Vitis vinifera VIT_18s0001g13870, DUF4005 domain-containing protein

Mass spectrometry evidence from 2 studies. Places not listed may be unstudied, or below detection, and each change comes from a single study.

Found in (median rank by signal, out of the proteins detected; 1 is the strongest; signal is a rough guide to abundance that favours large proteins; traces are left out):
- berry mesocarp	no. 900 of 1400 (1 study)
- leaf petiole	no. 2500 of 3900 (1 study)
- leaf petiole (Vitis vinifera with Grapevine red blotch virus)	no. 2700 of 4000 (1 study)

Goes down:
- berry mesocarp of Niagara Rosada grapevine | veraison vs pre-veraison | 4x (n=3)
- berry mesocarp of Niagara Rosada grapevine | post-veraison vs pre-veraison | 15x (n=3)
- berry mesocarp of Niagara Rosada grapevine | post-veraison vs veraison | 3.7x (n=3)